== PP_3530 S-ureidoglycine aminohydrolase, Pseudomonas putida ==

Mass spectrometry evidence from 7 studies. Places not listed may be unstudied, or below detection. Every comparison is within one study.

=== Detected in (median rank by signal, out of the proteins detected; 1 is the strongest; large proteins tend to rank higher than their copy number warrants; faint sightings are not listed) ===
cultured cells | no. 830 of 1800 (7 studies, 250 to 1200)

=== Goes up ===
gacA deletion vs parent strain, in engineered Pseudomonas putida KT2440 strain 2162 cells: 3.1x (n=4)
acetate vs glucose as carbon source, in Pseudomonas putida KT2440 wild-type strain cultures: 2x (n=3)
glucose with acetate vs glucose alone, in Pseudomonas putida KT2440 wild-type strain cultures: 1.8x (n=3)
24 h vs 8 h in deepwell plates, in Pseudomonas putida KT2440 engineered strain 2595: 3.1x (n=3)
48 h vs 8 h in deepwell plates, in Pseudomonas putida KT2440 engineered strain 2595: 4.6x (n=3)
48 h vs 8 h in tubes, in Pseudomonas putida KT2440 engineered strain 2595: 2.3x (n=3)